Porin (ropA3), Rhizobium favelukesii

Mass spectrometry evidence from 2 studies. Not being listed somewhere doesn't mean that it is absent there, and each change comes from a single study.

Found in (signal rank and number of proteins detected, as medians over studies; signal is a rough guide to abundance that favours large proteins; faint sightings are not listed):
cultured cells  #1400 of 3300 (1 study)

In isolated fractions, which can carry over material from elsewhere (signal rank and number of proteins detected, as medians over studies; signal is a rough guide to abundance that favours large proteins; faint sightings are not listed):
cultured cells, culture medium  #120 of 1000 (1 study)
cultured cells, membranes  #620 of 2800 (1 study)